## Mest (Mesoderm-specific transcript protein) in Mus musculus

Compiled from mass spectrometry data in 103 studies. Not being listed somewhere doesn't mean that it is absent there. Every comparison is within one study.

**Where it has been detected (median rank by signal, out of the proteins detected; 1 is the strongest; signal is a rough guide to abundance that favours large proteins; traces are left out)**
• retinal progenitor cells — #400 of 4700 (1 study)
• subcutaneous adipose tissue — #700 of 8700 (1 study)
• muscle stem cells — #640 of 6900 (1 study)
• tail tendon — #390 of 2300 (1 study)
• gonadal white adipocytes — #710 of 7600 (1 study)
• Neuro-2a cells — #630 of 5200 (4 studies, 250 to 2000)
• bEnd.3 cells — #770 of 5300 (2 studies, 270 to 1300)
• head — #820 of 5800 (1 study)
• neural stem cells — #910 of 6000 (2 studies, 890 to 940)
• forepaw — #740 of 3500 (1 study)
• visceral adipose tissue — #1200 of 8700 (1 study)
• fetal liver HSPCs — #990 of 3800 (1 study)
• cardiac outflow tract — #1300 of 6200 (1 study)
• back skin — #1100 of 3600 (1 study)
• pancreatic epithelial cells — #1500 of 5400 (1 study)
• primary myoblasts — #1400 of 5000 (2 studies, 1400 to 1500)
• hippocampal neurons — #1700 of 7300 (2 studies, 1600 to 1900)
• brain endothelial cells — #1700 of 7200 (1 study)
• somites — #1900 of 7500 (1 study)
• gastruloids — #1500 of 4400 (1 study)
• primary neurons — #2200 of 9200 (1 study)
• oocytes and preimplantation embryos — #1300 of 2600 (1 study)
• NSC-34 cells — #2000 of 6300 (1 study)
• forebrain excitatory neurons — #1800 of 4700 (1 study)
• spinal cord neural stem cells — #2000 of 5400 (1 study)
• skeletal muscle — #2500 of 7500 (2 studies, 1500 to 3500)
• anterior presomitic mesoderm — #2600 of 7500 (1 study)
• cortical cultures (Mus musculus with Human alphaherpesvirus 1) — #1900 of 4100 (1 study)
• cortical cultures — #2100 of 4200 (1 study)
• MII oocytes — #2400 of 5200 (2 studies, 1900 to 3000)
• epididymal white adipose tissue — #2800 of 6700 (2 studies, 700 to 4900)
• retina — #2800 of 5900 (6 studies, 1600 to 3700)
• tibialis anterior muscle — #2000 of 3000 (1 study)
• C2C12 myotubes — #2600 of 5300 (2 studies, 2300 to 3000)
• embryonic stem cells — #2700 of 5300 (9 studies, middle half 2100 to 3200)
• spinal cord stem cell cultures — #2600 of 4900 (1 study)
• posterior presomitic mesoderm — #3300 of 7400 (1 study)
• embryo head — #3300 of 7400 (1 study)
• dorsal root ganglion — #3600 of 7900 (3 studies, 3400 to 3600)
• cortical neurons — #3100 of 5800 (6 studies, 1000 to 4000)
• gonadal adipose tissue — #3300 of 6400 (1 study)
• cortical neurons (Mus musculus with West Nile virus) — #2800 of 4800 (1 study)
• brain — #3600 of 7400 (7 studies, 1500 to 5400)
• spinal cord — #3100 of 5300 (2 studies, 1800 to 4400)
• neocortex — #3100 of 5100 (1 study)
• fibroblasts — #4100 of 7900 (1 study)
• embryonic fibroblasts — #4200 of 8200 (5 studies, 1300 to 6100)
• cerebral cortex — #3800 of 6600 (3 studies, 1800 to 4600)
• kidney glomerulus — #4400 of 8800 (1 study)
• hippocampus — #4000 of 6800 (3 studies, 1600 to 4300)
• hypothalamus — #3900 of 6300 (3 studies, 2700 to 4900)
• spermatogonia — #4700 of 7300 (1 study)
• cortex — #4500 of 6700 (1 study)
• pluripotent stem cells — #4600 of 7000 (1 study)
• cortical astrocytes — #4500 of 6500 (1 study)
• testis — #5700 of 8600 (1 study)

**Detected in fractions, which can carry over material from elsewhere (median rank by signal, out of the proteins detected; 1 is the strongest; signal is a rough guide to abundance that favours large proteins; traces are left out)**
• Neuro-2a cells, soluble fraction — #180 of 1300 (1 study)
• small intestinal epithelial cells, membranes — #840 of 6400 (1 study)
• frontal cortex, synaptosomes — #600 of 3000 (1 study)
• gonadal white adipocytes, culture medium — #1100 of 6900 (1 study)
• pancreas, soluble fraction — #1000 of 4000 (1 study)

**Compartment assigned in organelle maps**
• endoplasmic reticulum and golgi apparatus — E14TG2a cells

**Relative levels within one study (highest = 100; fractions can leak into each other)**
• dorsal root ganglion 100, dorsal spinal cord 39
• fractions of neural stem cells: nucleus 100, whole 87, cytosol 16
• somites 100, anterior presomitic mesoderm 57, posterior presomitic mesoderm 34

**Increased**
• obese vs lean mice, ultracentrifugation-isolated AdEVs [adipocyte-derived extracellular vesicles from epididymal white adipose tissue of male C57BL/6J mice, isolated by ultracentrifugation]: 6.8-fold (n=4)
• Compound 27 Elovl1 inhibitor (7 days) vs vehicle [membrane fraction of bone marrow cells from INR leukemic mice co-cultured with bone marrow endothelial cells]: 2.3-fold (n=3)
• epiblast-like stem cells (72 h) vs 2iL ground state [mouse E14Tg2a embryonic stem cells]: 1.7-fold (n=3)
• 2iL to serum/LIF for 3 days vs 2iL [mouse E14Tg2a embryonic stem cells]: 1.5-fold (n=3)
• CHIR99021 only (PD0325901 withdrawn) for 3 days vs 2iL [mouse E14Tg2a embryonic stem cells]: 2.5-fold (n=3)
• 48 h vs 0 h [mouse embryonic stem cell-derived gastruloids]: 2.1-fold (n=3)
• 72 h vs 0 h [mouse embryonic stem cell-derived gastruloids]: 2-fold (n=3)
• 96 h vs 0 h [mouse embryonic stem cell-derived gastruloids]: 1.8-fold (n=3)
• 120 h vs 0 h [mouse embryonic stem cell-derived gastruloids]: 5.1-fold (n=3)
• high-fat diet-induced obesity vs chow-fed control [inguinal white adipose tissue of adult male C57BL/6J mice]: quantified only in high-fat diet (n=5)
• cerulein-induced acute pancreatitis vs sham [pancreas of mice]: quantified only in AP (n=6)
• high-fat diet vs control diet [subcutaneous white adipose tissue of adult male C57BL/6 mice]: 7.8-fold (n=6)
• high-fat diet vs control diet [visceral white adipose tissue of adult male C57BL/6 mice]: 3.6-fold (n=6)
• high-fat diet in low responders vs control diet [visceral white adipose tissue of adult male C57BL/6 mice]: 4-fold (n=6)

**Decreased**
• 4 weeks vs 1 week of age [brain of C57BL/6J mice]: 3.2-fold (n=9)
• 4 weeks high-fat diet then 4 weeks chow vs 8 weeks regular chow [epididymal visceral white adipose tissue of mice]: 6-fold (n=5)
• medium from Atg7 knockout adipocytes vs medium from wild type adipocytes, both on high-fat diet [medium conditioned for 24 h by gonadal white adipose tissue adipocytes from high-fat-diet-fed mice]: 5.6-fold (n=4)
• 4 weeks vs 1 week of age [kidney of C57BL/6J mice]: quantified only in 1 week (n=10)
• 4 weeks vs 1 week of age [liver of C57BL/6J mice]: quantified only in 1 week (n=10)
• Mettl9 knockout vs wild type [neural stem cells differentiated in culture from mouse E14 embryonic stem cells]: 1.6-fold (n=3)
• ERK inhibitor (24 h) vs DMSO [primary myoblasts isolated from mouse gastrocnemius muscle and expanded in culture]: 7.2-fold (n=3)
• 14-week-old vs 4-week-old females [sciatic nerve of C57BL/6J mice]: quantified only in female 4 wk (n=3)
• 4 weeks vs 1 week of age [spleen of C57BL/6J mice]: quantified only in 1 week (n=10)

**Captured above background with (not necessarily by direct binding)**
• anti-TPR IP vs control rabbit serum IP [immunoprecipitates from wild-type E16.5 foetal testes of mice]: 3.8-fold (n=3)

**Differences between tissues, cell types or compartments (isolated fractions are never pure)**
• dorsal spinal cord vs dorsal root ganglia [Mus musculus]: 2.5-fold lower (n=6)
• BFP-positive vs reporter-negative cells [FACS-sorted cells from mouse embryonic stem cell-derived gastruloids]: 3-fold lower (n=3)
• GFP-positive vs reporter-negative cells [FACS-sorted cells from mouse embryonic stem cell-derived gastruloids]: 1.8-fold lower (n=3)
• nucleus vs cytosol [mouse neural stem cells]: 6-fold higher (n=4)